EGF Pro-epidermal growth factor in Homo sapiens

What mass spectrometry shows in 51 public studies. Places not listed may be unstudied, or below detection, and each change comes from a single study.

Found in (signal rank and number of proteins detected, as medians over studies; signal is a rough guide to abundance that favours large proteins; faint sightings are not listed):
* urine [rank 35 of 700 (16 studies, middle half 19 to 61)]
* breast milk [rank 170 of 460 (1 study)]
* saliva [rank 420 of 820 (2 studies, 240 to 600)]
* platelets [rank 1000 of 3300 (6 studies, 590 to 1600)]
* blood platelets [rank 910 of 2600 (4 studies, 770 to 1500)]
* sputum [rank 940 of 1500 (2 studies, 510 to 1400)]
* tear fluid [rank 1300 of 2700 (4 studies, 920 to 1700)]
* urinary bladder [rank 2100 of 4600 (1 study)]
* peripheral blood mononuclear cells [rank 2700 of 6500 (2 studies, 1200 to 4100)]
* iPSC-derived cardiomyocytes [rank 4100 of 6000 (1 study)]
* municipal wastewater influent (microbial community with Homo sapiens) [rank 6100 of 9000 (1 study)]

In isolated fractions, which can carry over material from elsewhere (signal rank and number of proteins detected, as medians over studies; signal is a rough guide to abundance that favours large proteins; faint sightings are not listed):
* urine, extracellular vesicles [rank 38 of 1100 (11 studies, middle half 14 to 82)]

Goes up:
* extracellular vesicles isolated from human amniotic fluid | term vs second trimester gestation | 4.1-fold (n=6)

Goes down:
* urine of adult people | CKD stage 3 vs healthy controls | 4.5-fold (n=6)
* urine of adult people | CKD stage 5 vs healthy controls | 370-fold (n=6)
* urine of adult people | CKD stage 5 vs CKD stage 1 | 280-fold (n=9)
* extracellular vesicles isolated from human urine | type 2 diabetes without kidney disease vs healthy | 2.6-fold (n=15)
* urine of people in living kidney transplantation | recipients 4 weeks after transplantation vs donors before transplantation | 8.5-fold (n=23)
* urine of people in living kidney transplantation | recipients 1 year after transplantation vs donors before transplantation | 4.9-fold (n=4)